# Human MDA-MB-231 breast cancer cells in 2D culture: plasma-like Melbourne Medium versus DMEM

MDA-MB-231 is a triple-negative human breast cancer cell line. Here the cells were grown as flat monolayers either in Melbourne Medium, which is formulated to mimic the small-molecule composition of human plasma, or in conventional DMEM. Whole-cell proteomes were then compared by label-free mass spectrometry. The two media differ in many nutrients at once, including glucose, amino acids, metals and other plasma metabolites, so no change can be traced to a single component.

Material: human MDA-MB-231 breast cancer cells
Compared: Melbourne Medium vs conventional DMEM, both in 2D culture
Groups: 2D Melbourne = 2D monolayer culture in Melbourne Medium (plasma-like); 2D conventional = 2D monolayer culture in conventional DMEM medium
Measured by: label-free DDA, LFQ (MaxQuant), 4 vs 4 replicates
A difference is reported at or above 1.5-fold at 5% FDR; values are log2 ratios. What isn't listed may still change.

Of 3407 proteins compared, 119 were higher and 211 lower in “2D Melbourne” than in “2D conventional”.

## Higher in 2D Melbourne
ALDOC (Fructose-bisphosphate aldolase C): +2.6, 4/4 agree; ANLN (Anillin): +2.3, 4/4 agree; TK1 (Thymidine kinase, cytosolic): +2.3, 4/4 agree; PTX3 (Pentraxin-related protein PTX3): +2.3, 4/4 agree; SMTN (Smoothelin): +2.1, 4/4 agree; ECM1 (Extracellular matrix protein 1): +2.0, 4/4 agree; PLOD2 (Procollagen-lysine,2-oxoglutarate 5-dioxygenase 2): +1.9, 4/4 agree; P4HA1 (Prolyl 4-hydroxylase subunit alpha-1): +1.9, 4/4 agree; DEGS1 (Sphingolipid delta(4)-desaturase DES1): +1.8, 4/4 agree; KIF11 (Kinesin-like protein KIF11): +1.7, 4/4 agree; FAM162A (Protein FAM162A): +1.6, 4/4 agree; TACC3 (Transforming acidic coiled-coil-containing protein 3): +1.6, 4/4 agree; LIMCH1 (LIM and calponin homology domains-containing protein 1): +1.6, 4/4 agree; ENO2 (Gamma-enolase): +1.6, 4/4 agree; TFRC (Transferrin receptor protein 1): +1.5, 4/4 agree; CSRP2 (Cysteine and glycine-rich protein 2): +1.5, 4/4 agree; PGK1 (Phosphoglycerate kinase 1): +1.5, 4/4 agree; UAP1 (UDP-N-acetylhexosamine pyrophosphorylase): +1.4, 4/4 agree; HK2 (Hexokinase-2): +1.4, 4/4 agree; DIAPH3 (Protein diaphanous homolog 3): +1.3, 4/4 agree; CAVIN2 (Caveolae-associated protein 2): +1.3, 4/4 agree; RRM2 (Ribonucleoside-diphosphate reductase subunit M2): +1.3, 4/4 agree; MKI67 (Proliferation marker protein Ki-67): +1.2, 4/4 agree; NDRG1 (Protein NDRG1): +1.2, 4/4 agree; FAM107B (Protein FAM107B): +1.2, 4/4 agree.
ACYP1 (Acylphosphatase-1): +1.2, 4/4 agree; LRRC20 (Leucine-rich repeat-containing protein 20): +1.2, 4/4 agree; PBK (Lymphokine-activated killer T-cell-originated protein kinase): +1.2, 4/4 agree; KIF2C (Kinesin-like protein KIF2C): +1.2, 4/4 agree; DHPS (Deoxyhypusine synthase): +1.1, 4/4 agree; RRM1 (Ribonucleoside-diphosphate reductase large subunit): +1.1, 4/4 agree; TOP2A (DNA topoisomerase 2-alpha): +1.1, 4/4 agree; TPX2 (Targeting protein for Xklp2): +1.1, 4/4 agree; GFPT2 (Glutamine--fructose-6-phosphate aminotransferase [isomerizing] 2): +1.1, 4/4 agree; RB1 (Retinoblastoma-associated protein): +1.1, 4/4 agree; PSAT1 (Phosphoserine aminotransferase): +1.0, 4/4 agree; LDHA (L-lactate dehydrogenase A chain): +0.9, 4/4 agree; UBE2S (Ubiquitin-conjugating enzyme E2 S): +0.9, 4/4 agree; TMBIM6 (Bax inhibitor 1): +0.9, 3/3 agree; TPD52 (Tumor protein D52): +0.9, 4/4 agree; FLNC (Filamin-C): +0.9, 4/4 agree; F3 (Tissue factor): +0.9, 4/4 agree; MAP2K1 (Dual specificity mitogen-activated protein kinase kinase 1): +0.9, 4/4 agree; PPME1 (Protein phosphatase methylesterase 1): +0.9, 4/4 agree; GTF2B (Transcription initiation factor IIB): +0.9, 4/4 agree; SEC61G (Protein transport protein Sec61 subunit gamma): +0.9, 4/4 agree; GBE1 (1,4-alpha-glucan-branching enzyme): +0.9, 4/4 agree; OGFOD1 (Prolyl 3-hydroxylase OGFOD1): +0.9, 3/3 agree; ACOX1 (Peroxisomal acyl-coenzyme A oxidase 1): +0.9, 4/4 agree; AK4 (Adenylate kinase 4, mitochondrial): +0.9, 4/4 agree.
UHRF1 (E3 ubiquitin-protein ligase UHRF1): +0.8, 4/4 agree; IGFBP7 (Insulin-like growth factor-binding protein 7): +0.8, 4/4 agree; TGFB2 (Transforming growth factor beta-2 proprotein): +0.8, 3/3 agree; FEN1 (Flap endonuclease 1): +0.8, 4/4 agree; TUBA4A (Tubulin alpha-4A chain): +0.8, 4/4 agree; ZNF185 (Zinc finger protein 185): +0.8, 4/4 agree; DCK (Deoxycytidine kinase): +0.8, 4/4 agree; DNAJC9 (DnaJ homolog subfamily C member 9): +0.8, 4/4 agree; SERPINB9 (Serpin B9): +0.8, 4/4 agree; MOB3A (MOB kinase activator 3A): +0.8, 4/4 agree; IKBIP (Inhibitor of nuclear factor kappa-B kinase-interacting protein): +0.8, 4/4 agree; CDK1 (Cyclin-dependent kinase 1): +0.8, 4/4 agree; CKS1B (Cyclin-dependent kinases regulatory subunit 1): +0.8, 4/4 agree; P4HA2 (Prolyl 4-hydroxylase subunit alpha-2): +0.8, 4/4 agree; HSPA4L (Heat shock 70 kDa protein 4L): +0.8, 4/4 agree; HPRT1 (Hypoxanthine-guanine phosphoribosyltransferase): +0.8, 4/4 agree; HAT1 (Histone acetyltransferase type B catalytic subunit): +0.8, 4/4 agree; LNPK (Endoplasmic reticulum junction formation protein lunapark): +0.8, 4/4 agree; BZW1 (eIF5-mimic protein 2): +0.8, 4/4 agree; KIFC1 (Kinesin-like protein KIFC1): +0.8, 4/4 agree; PKP2 (Plakophilin-2): +0.8, 4/4 agree; WDHD1 (WD repeat and HMG-box DNA-binding protein 1): +0.8, 4/4 agree; JMJD6 (Bifunctional arginine demethylase and lysyl-hydroxylase JMJD6): +0.8, 4/4 agree; APOBEC3B/APOBEC3D (DNA dC->dU-editing enzyme APOBEC-3B): +0.8, 4/4 agree; GPAT3 (Glycerol-3-phosphate acyltransferase 3): +0.8, 4/4 agree.
PNP (Purine nucleoside phosphorylase): +0.8, 4/4 agree; LSM7 (U6 snRNA-associated Sm-like protein LSm7): +0.7, 3/3 agree; LIG1 (DNA ligase 1): +0.7, 4/4 agree; RTN3 (Reticulon-3): +0.7, 3/3 agree; PFKL (ATP-dependent 6-phosphofructokinase, liver type): +0.7, 4/4 agree; STBD1 (Starch-binding domain-containing protein 1): +0.7, 4/4 agree; CD55 (Complement decay-accelerating factor): +0.7, 4/4 agree; ASNS (Asparagine synthetase [glutamine-hydrolyzing]): +0.7, 4/4 agree; FN3KRP (Ketosamine-3-kinase): +0.7, 4/4 agree; PAPSS2 (Bifunctional 3'-phosphoadenosine 5'-phosphosulfate synthase 2): +0.7, 4/4 agree; RAB23 (Ras-related protein Rab-23): +0.7, 4/4 agree; RNF114 (E3 ubiquitin-protein ligase RNF114): +0.7, 4/4 agree; MAD2L1 (Mitotic spindle assembly checkpoint protein MAD2A): +0.7, 4/4 agree; PGM1 (Phosphoglucomutase-1): +0.7, 4/4 agree; TPI1 (Triosephosphate isomerase): +0.7, 4/4 agree; SUN1 (SUN domain-containing protein 1): +0.7, 4/4 agree; PGAM1 (Phosphoglycerate mutase 1): +0.7, 4/4 agree; ANP32E (Acidic leucine-rich nuclear phosphoprotein 32 family member E): +0.7, 4/4 agree; NCBP2 (Nuclear cap-binding protein subunit 2): +0.7, 4/4 agree; CTSC (Dipeptidyl peptidase 1): +0.6, 4/4 agree; PLOD1 (Procollagen-lysine,2-oxoglutarate 5-dioxygenase 1): +0.6, 4/4 agree; RPA1 (Replication protein A 70 kDa DNA-binding subunit): +0.6, 4/4 agree; PFKP (ATP-dependent 6-phosphofructokinase, platelet type): +0.6, 4/4 agree; GOLT1B (Vesicle transport protein GOT1B): +0.6, 2/2 agree; GPI (Glucose-6-phosphate isomerase): +0.6, 4/4 agree.
SERPINB8 (Serpin B8): +0.6, 4/4 agree; PGM2 (Phosphopentomutase): +0.6, 4/4 agree; BCCIP (BRCA2 and CDKN1A-interacting protein): +0.6, 4/4 agree; TXNDC17 (Thioredoxin domain-containing protein 17): +0.6, 4/4 agree; GRPEL1 (GrpE protein homolog 1, mitochondrial): +0.6, 4/4 agree; GUSB (Beta-glucuronidase): +0.6, 4/4 agree; FNBP1 (Formin-binding protein 1): +0.6, 4/4 agree; PAWR (PRKC apoptosis WT1 regulator protein): +0.6, 4/4 agree; DEK (Protein DEK): +0.6, 4/4 agree; KIF23 (Kinesin-like protein KIF23): +0.6, 4/4 agree; NUDCD1 (NudC domain-containing protein 1): +0.6, 4/4 agree; MPI (Mannose-6-phosphate isomerase): +0.6, 4/4 agree; RAPH1 (Ras-associated and pleckstrin homology domains-containing protein 1): +0.6, 4/4 agree; SUPT5H (Transcription elongation factor SPT5): +0.6, 4/4 agree; ATL2 (Atlastin-2): +0.6, 4/4 agree; DAP (Death-associated protein 1): +0.6, 3/3 agree; ERO1A (ERO1-like protein alpha): +0.6, 4/4 agree; NR2C2AP (Nuclear receptor 2C2-associated protein): +0.6, 2/2 agree.

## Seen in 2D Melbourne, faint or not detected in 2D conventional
PLIN2 (Perilipin-2): 4/4 replicates.

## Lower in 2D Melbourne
FTH1 (Ferritin heavy chain): -5.1, 4/4 agree; FAT1 (Protocadherin Fat 1): -3.5, 4/4 agree; TMEM59 (Transmembrane protein 59): -3.0, 3/3 agree; GAS6 (Growth arrest-specific protein 6): -3.0, 4/4 agree; FADS2 (Acyl-CoA 6-desaturase): -2.9, 4/4 agree; AXL (Tyrosine-protein kinase receptor UFO): -2.8, 2/2 agree; LAMA5 (Laminin subunit alpha-5): -2.6, 4/4 agree; AGRN (Agrin): -2.3, 4/4 agree; APP (Amyloid-beta precursor protein): -2.3, 4/4 agree; APLP2 (Amyloid beta precursor like protein 2): -1.9, 4/4 agree; NDUFS1 (NADH-ubiquinone oxidoreductase 75 kDa subunit, mitochondrial): -1.9, 4/4 agree; MX1 (Interferon-induced GTP-binding protein Mx1): -1.8, 3/3 agree; CD63 (CD63 antigen): -1.8, 4/4 agree; TSPAN6 (Tetraspanin-6): -1.8, 4/4 agree; SPINT2 (Kunitz-type protease inhibitor 2): -1.8, 4/4 agree; HMGCS1 (Hydroxymethylglutaryl-CoA synthase, cytoplasmic): -1.7, 4/4 agree.
SERINC3 (Serine incorporator 3): -1.7, 2/2 agree; MMP14 (Matrix metalloproteinase-14): -1.7, 4/4 agree; SLC38A2 (Sodium-coupled neutral amino acid symporter 2): -1.6, 4/4 agree; KCNN4 (Intermediate conductance calcium-activated potassium channel protein 4): -1.6, 2/2 agree; CEMIP (Cell migration-inducing and hyaluronan-binding protein): -1.6, 3/3 agree; SNX17 (Sorting nexin-17): -1.6, 2/2 agree; L1CAM (Neural cell adhesion molecule L1): -1.6, 4/4 agree; SDC1 (Syndecan-1): -1.6, 4/4 agree; GRN (Progranulin): -1.5, 4/4 agree; NDUFS8 (NADH dehydrogenase [ubiquinone] iron-sulfur protein 8, mitochondrial): -1.5, 3/3 agree; PPAT (Amidophosphoribosyltransferase): -1.4, 3/3 agree; COL6A1 (Collagen alpha-1(VI) chain): -1.4, 4/4 agree; EDIL3 (EGF-like repeat and discoidin I-like domain-containing protein 3): -1.4, 4/4 agree; DAG1 (Dystroglycan 1): -1.4, 4/4 agree; H1-10 (Histone H1.10): -1.4, 3/3 agree; NDUFA2 (NADH dehydrogenase [ubiquinone] 1 alpha subcomplex subunit 2): -1.4, 4/4 agree.
TACSTD2 (Tumor-associated calcium signal transducer 2): -1.4, 4/4 agree; FDFT1 (Squalene synthase): -1.4, 4/4 agree; STAT3 (Signal transducer and activator of transcription 3): -1.3, 4/4 agree; HMGN2/HMGN3 (Non-histone chromosomal protein HMG-17): -1.3, 4/4 agree; LAMC1 (Laminin subunit gamma-1): -1.3, 4/4 agree; RETSAT (All-trans-retinol 13,14-reductase): -1.3, 4/4 agree; NRP1 (Neuropilin-1): -1.3, 4/4 agree; LOXL2 (Lysyl oxidase homolog 2): -1.3, 4/4 agree; RBM3 (RNA-binding protein 3): -1.3, 4/4 agree; NDUFV1 (NADH dehydrogenase [ubiquinone] flavoprotein 1, mitochondrial): -1.3, 2/2 agree; SQSTM1 (Sequestosome-1): -1.3, 4/4 agree; IFITM3 (Interferon-induced transmembrane protein 3): -1.3, 4/4 agree; SDHB (Succinate dehydrogenase [ubiquinone] iron-sulfur subunit, mitochondrial): -1.2, 4/4 agree; ACADM (Medium-chain specific acyl-CoA dehydrogenase, mitochondrial): -1.2, 4/4 agree; SLC12A2 (Solute carrier family 12 member 2): -1.2, 3/3 agree; CPD (Carboxypeptidase D): -1.2, 4/4 agree.
UBL5 (Ubiquitin-like protein 5): -1.2, 4/4 agree; STUB1 (E3 ubiquitin-protein ligase CHIP): -1.2, 4/4 agree; PNPO (Pyridoxine-5'-phosphate oxidase): -1.2, 4/4 agree; CYP51A1 (Lanosterol 14-alpha demethylase): -1.1, 4/4 agree; CD74 (HLA class II histocompatibility antigen gamma chain): -1.1, 4/4 agree; CLU (Clusterin): -1.1, 2/2 agree; STEAP3 (Metalloreductase STEAP3): -1.1, 2/2 agree; TMEM106B (Transmembrane protein 106B): -1.1, 4/4 agree; PXDN (Peroxidasin homolog): -1.1, 4/4 agree; IRF2BPL (Probable E3 ubiquitin-protein ligase IRF2BPL): -1.1, 4/4 agree; NDUFS2 (NADH dehydrogenase [ubiquinone] iron-sulfur protein 2, mitochondrial): -1.1, 4/4 agree; ADAM10 (Disintegrin and metalloproteinase domain-containing protein 10): -1.1, 4/4 agree; TBXAS1 (Thromboxane-A synthase): -1.1, 4/4 agree; H1-4/H1-3 (Histone H1.4): -1.1, 4/4 agree; DNAAF5 (Dynein axonemal assembly factor 5): -1.1, 4/4 agree; H1-0 (Histone H1.0): -1.1, 4/4 agree.
DAB2IP (Disabled homolog 2-interacting protein): -1.1, 4/4 agree; SERINC1 (Serine incorporator 1): -1.1, 4/4 agree; PBXIP1 (Pre-B-cell leukemia transcription factor-interacting protein 1): -1.0, 4/4 agree; MFGE8 (Lactadherin): -1.0, 4/4 agree; GLUL (Glutamine synthetase): -1.0, 3/3 agree; CALCOCO2 (Calcium-binding and coiled-coil domain-containing protein 2): -1.0, 3/3 agree; NDUFV2 (NADH dehydrogenase [ubiquinone] flavoprotein 2, mitochondrial): -1.0, 3/3 agree; BTF3 (Transcription factor BTF3): -1.0, 4/4 agree; CD99L2 (CD99 antigen-like protein 2): -1.0, 2/2 agree; F13A1 (Coagulation factor XIII A chain): -1.0, 4/4 agree; PCYOX1 (Prenylcysteine oxidase 1): -1.0, 4/4 agree; NDUFS7 (NADH dehydrogenase [ubiquinone] iron-sulfur protein 7, mitochondrial): -1.0, 4/4 agree; SDCBP (Syntenin-1): -1.0, 4/4 agree; UBA7 (Ubiquitin-like modifier-activating enzyme 7): -1.0, 4/4 agree; IGF2R (Cation-independent mannose-6-phosphate receptor): -1.0, 4/4 agree; ACSF2 (Medium-chain acyl-CoA ligase ACSF2, mitochondrial): -1.0, 4/4 agree.
NDUFA6 (NADH dehydrogenase [ubiquinone] 1 alpha subcomplex subunit 6): -1.0, 3/3 agree; EPHA2 (Ephrin type-A receptor 2): -1.0, 4/4 agree; DHCR24 (Delta(24)-sterol reductase): -1.0, 4/4 agree; PRKAR1A (cAMP-dependent protein kinase type I-alpha regulatory subunit): -1.0, 4/4 agree; PTPN14 (Tyrosine-protein phosphatase non-receptor type 14): -0.9, 4/4 agree; MRPS22 (Small ribosomal subunit protein mS22): -0.9, 4/4 agree; ELP1 (Elongator complex protein 1): -0.9, 4/4 agree; ADAM9 (Disintegrin and metalloproteinase domain-containing protein 9): -0.9, 4/4 agree; MRPS18B (Small ribosomal subunit protein mS40): -0.9, 4/4 agree; NCSTN (Nicastrin): -0.9, 4/4 agree; UBE2L6 (Ubiquitin/ISG15-conjugating enzyme E2 L6): -0.9, 3/3 agree; GNL3 (Guanine nucleotide-binding protein-like 3): -0.9, 4/4 agree; PEG10 (Retrotransposon-derived protein PEG10): -0.9, 3/3 agree; MVD (Diphosphomevalonate decarboxylase): -0.9, 4/4 agree; DSP (Desmoplakin): -0.9, 4/4 agree; TMEM30A (Cell cycle control protein 50A): -0.9, 4/4 agree.
B2M (Beta-2-microglobulin): -0.9, 4/4 agree; RSL1D1 (Ribosomal L1 domain-containing protein 1): -0.9, 4/4 agree; PSAP (Prosaposin): -0.9, 4/4 agree; LSS (Lanosterol synthase): -0.9, 4/4 agree; IRF2BP2 (Interferon regulatory factor 2-binding protein 2): -0.9, 4/4 agree; NDUFS3 (NADH dehydrogenase [ubiquinone] iron-sulfur protein 3, mitochondrial): -0.8, 4/4 agree; MMUT (Methylmalonyl-CoA mutase, mitochondrial): -0.8, 4/4 agree; ACACA (Acetyl-CoA carboxylase 1): -0.8, 4/4 agree; DCBLD2 (Discoidin, CUB and LCCL domain-containing protein 2): -0.8, 4/4 agree; PSEN1 (Presenilin-1): -0.8, 3/3 agree; PUM3 (Pumilio homolog 3): -0.8, 4/4 agree; OAS2 (2'-5'-oligoadenylate synthase 2): -0.8, 4/4 agree; POLR2B (DNA-directed RNA polymerase II subunit RPB2): -0.8, 4/4 agree; LGALS3BP (Galectin-3-binding protein): -0.8, 4/4 agree; DIMT1 (Dimethyladenosine transferase): -0.8, 3/3 agree; TTC38 (Tetratricopeptide repeat protein 38): -0.8, 4/4 agree.
MROH1 (Maestro heat-like repeat-containing protein family member 1): -0.8, 3/3 agree; FASN (Fatty acid synthase): -0.8, 4/4 agree; ABCE1 (ATP-binding cassette sub-family E member 1): -0.8, 4/4 agree; WASH6P/WASH3P/WASH2P/… (WAS protein family homolog 6): -0.8, 4/4 agree; DHX30 (ATP-dependent RNA helicase DHX30): -0.8, 4/4 agree; HTRA1 (Serine protease HTRA1): -0.8, 4/4 agree; SQOR (Sulfide:quinone oxidoreductase, mitochondrial): -0.8, 4/4 agree; CAPRIN1 (Caprin-1): -0.8, 4/4 agree; SMG9 (Nonsense-mediated mRNA decay factor SMG9): -0.8, 3/3 agree; CDH11 (Cadherin-11): -0.8, 4/4 agree; ITGB5 (Integrin beta-5): -0.8, 4/4 agree; MRPL37 (Large ribosomal subunit protein mL37): -0.8, 4/4 agree; SPATS2L (SPATS2-like protein): -0.8, 4/4 agree; MET (Hepatocyte growth factor receptor): -0.8, 3/3 agree; SRP14 (Signal recognition particle 14 kDa protein): -0.8, 4/4 agree; ACO2 (Aconitate hydratase, mitochondrial): -0.8, 4/4 agree.
SCARB2 (Lysosome membrane protein 2): -0.7, 4/4 agree; HSPB1 (Heat shock protein beta-1): -0.7, 4/4 agree; TIMP3 (Metalloproteinase inhibitor 3): -0.7, 4/4 agree; TP53I3 (Quinone oxidoreductase PIG3): -0.7, 4/4 agree; ANTXR2 (Anthrax toxin receptor 2): -0.7, 4/4 agree; BCAR3 (Breast cancer anti-estrogen resistance protein 3): -0.7, 4/4 agree; CSDE1 (Cold shock domain-containing protein E1): -0.7, 4/4 agree; VAMP8 (Vesicle-associated membrane protein 8): -0.7, 4/4 agree; UBE4B (Ubiquitin conjugation factor E4 B): -0.7, 4/4 agree; SLC37A2 (Glucose-6-phosphate exchanger SLC37A2): -0.7, 2/2 agree; NDUFA5 (NADH dehydrogenase [ubiquinone] 1 alpha subcomplex subunit 5): -0.7, 4/4 agree; LRRC8A (Volume-regulated anion channel subunit LRRC8A): -0.7, 4/4 agree; PRNP (Major prion protein): -0.7, 3/3 agree; ACADVL (Very long-chain specific acyl-CoA dehydrogenase, mitochondrial): -0.7, 4/4 agree; LAMTOR5 (Ragulator complex protein LAMTOR5): -0.7, 4/4 agree; LAMP2 (Lysosome-associated membrane glycoprotein 2): -0.7, 4/4 agree.
TGFB1I1 (Transforming growth factor beta-1-induced transcript 1 protein): -0.7, 4/4 agree; SLC17A5 (Sialin): -0.7, 2/2 agree; LRP1 (Prolow-density lipoprotein receptor-related protein 1): -0.7, 4/4 agree; ARHGEF2 (Rho guanine nucleotide exchange factor 2): -0.7, 4/4 agree; ALDH6A1 (Methylmalonate-semialdehyde/malonate-semialdehyde dehydrogenase [acylating], mitochondrial): -0.7, 4/4 agree; RPS6KA3 (Ribosomal protein S6 kinase alpha-3): -0.7, 4/4 agree; AGPS (Alkyldihydroxyacetonephosphate synthase, peroxisomal): -0.7, 4/4 agree; NMRAL1 (NmrA-like family domain-containing protein 1): -0.7, 4/4 agree; ARHGAP5 (Rho GTPase-activating protein 5): -0.7, 4/4 agree; VPS18 (Vacuolar protein sorting-associated protein 18 homolog): -0.7, 2/2 agree; RNF213 (E3 ubiquitin-protein ligase RNF213): -0.7, 4/4 agree; PDCD4 (Programmed cell death protein 4): -0.7, 4/4 agree; IDH1 (Isocitrate dehydrogenase [NADP] cytoplasmic): -0.7, 4/4 agree; VPS4A (Vacuolar protein sorting-associated protein 4A): -0.7, 4/4 agree; ZFR (Zinc finger RNA-binding protein): -0.7, 4/4 agree; RNF14 (E3 ubiquitin-protein ligase RNF14): -0.7, 4/4 agree.
FKBP7 (Peptidyl-prolyl cis-trans isomerase FKBP7): -0.7, 4/4 agree; FKBP8 (Peptidyl-prolyl cis-trans isomerase FKBP8): -0.7, 4/4 agree; HECTD1 (E3 ubiquitin-protein ligase HECTD1): -0.7, 4/4 agree; LAMTOR1 (Ragulator complex protein LAMTOR1): -0.7, 4/4 agree; PIP4K2C (Phosphatidylinositol 5-phosphate 4-kinase type-2 gamma): -0.7, 4/4 agree; MRPL41 (Large ribosomal subunit protein mL41): -0.7, 4/4 agree; TNS3 (Tensin-3): -0.7, 4/4 agree; TRIM16 (Tripartite motif-containing protein 16): -0.7, 4/4 agree; AHNAK2 (Protein AHNAK2): -0.7, 4/4 agree; NPC1 (NPC intracellular cholesterol transporter 1): -0.7, 4/4 agree; RPL32 (Large ribosomal subunit protein eL32): -0.7, 4/4 agree; DSG2 (Desmoglein-2): -0.6, 4/4 agree; AHR (Aryl hydrocarbon receptor): -0.6, 2/2 agree; APOBEC3C (DNA dC->dU-editing enzyme APOBEC-3C): -0.6, 4/4 agree; TMX4 (Thioredoxin-related transmembrane protein 4): -0.6, 3/3 agree; ALDH3A2 (Aldehyde dehydrogenase family 3 member A2): -0.6, 4/4 agree.
CHMP3 (Charged multivesicular body protein 3): -0.6, 2/2 agree; ABCF2 (ATP-binding cassette sub-family F member 2): -0.6, 4/4 agree; WASHC4 (WASH complex subunit 4): -0.6, 4/4 agree; MAN2B1 (Lysosomal alpha-mannosidase): -0.6, 4/4 agree; RRAGC/RRAGD (Ras-related GTP-binding protein C): -0.6, 4/4 agree; PLD3 (5'-3' exonuclease PLD3): -0.6, 4/4 agree; PCYT2 (Ethanolamine-phosphate cytidylyltransferase): -0.6, 4/4 agree; SDAD1 (Protein SDA1 homolog): -0.6, 4/4 agree; PLCG1 (1-phosphatidylinositol 4,5-bisphosphate phosphodiesterase gamma-1): -0.6, 4/4 agree; POR (NADPH--cytochrome P450 reductase): -0.6, 4/4 agree; WASHC2A/WASHC2C (WASH complex subunit 2A): -0.6, 4/4 agree; NIFK (MKI67 FHA domain-interacting nucleolar phosphoprotein): -0.6, 4/4 agree; USP24 (Ubiquitin carboxyl-terminal hydrolase 24): -0.6, 4/4 agree; DHRS7 (Dehydrogenase/reductase SDR family member 7): -0.6, 4/4 agree; DDX21 (Nucleolar RNA helicase 2): -0.6, 4/4 agree; ECE1 (Endothelin-converting enzyme 1): -0.6, 4/4 agree.
PACSIN3 (Protein kinase C and casein kinase substrate in neurons protein 3): -0.6, 4/4 agree; IFIT3 (Interferon-induced protein with tetratricopeptide repeats 3): -0.6, 4/4 agree; ABHD16A (Phosphatidylserine lipase ABHD16A): -0.6, 4/4 agree; UAP1L1 (UDP-N-acetylhexosamine pyrophosphorylase-like protein 1): -0.6, 4/4 agree; LAMP1 (Lysosome-associated membrane glycoprotein 1): -0.6, 4/4 agree; NUCB1 (Nucleobindin-1): -0.6, 4/4 agree; LAMB1 (Laminin subunit beta-1): -0.6, 4/4 agree; Slc38a1 (Sodium-coupled neutral amino acid symporter 1): -0.6, 4/4 agree; DHFR (Dihydrofolate reductase): -0.6, 4/4 agree; TOLLIP (Toll-interacting protein): -0.6, 3/3 agree; GSTM1 (Glutathione S-transferase Mu 1): -0.6, 3/3 agree; SNX3 (Sorting nexin-3): -0.6, 4/4 agree; IQSEC2 (IQ motif and SEC7 domain-containing protein 2): -0.6, 3/3 agree; NOSIP (Nitric oxide synthase-interacting protein): -0.6, 4/4 agree; CTNNB1 (Catenin beta-1): -0.6, 4/4 agree; IDI1 (Isopentenyl-diphosphate Delta-isomerase 1): -0.6, 4/4 agree.

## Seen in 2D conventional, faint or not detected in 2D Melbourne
ENY2 (Transcription and mRNA export factor ENY2): 4/4 replicates; SCD (Stearoyl-CoA desaturase): 4/4 replicates; VANGL1 (Vang-like protein 1): 4/4 replicates.

Cells in Melbourne Medium have more of several glycolytic and hypoxia-responsive proteins, including ALDOC, PGK1, HK2, ENO2, NDRG1, P4HA1 and PLOD2. Ferritin heavy chain is far lower while transferrin receptor is higher, the usual pattern when cells sense less iron. Enzymes of sterol synthesis and fatty-acid desaturation (HMGCS1, CYP51A1, FADS2) are lower, and stearoyl-CoA desaturase was not detected in Melbourne Medium.